== A0A193CHQ9 (10E8 heavy chain variable region) in Homo sapiens ==

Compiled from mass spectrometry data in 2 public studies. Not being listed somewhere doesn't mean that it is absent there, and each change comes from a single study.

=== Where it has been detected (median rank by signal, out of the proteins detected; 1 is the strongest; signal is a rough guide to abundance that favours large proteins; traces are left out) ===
- colorectal tumor  #1900 of 3300 (1 study)

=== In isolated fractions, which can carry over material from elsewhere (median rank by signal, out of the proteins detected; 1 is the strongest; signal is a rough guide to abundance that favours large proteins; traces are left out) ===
- spinal microtissues, culture medium  #170 of 830 (1 study)

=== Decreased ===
- colorectal adenocarcinoma tissue of colorectal cancer patients vs colonic mucosa of colorectal cancer patients | colorectal adenocarcinoma vs matched benign colonic mucosa | 1.8x (n=15)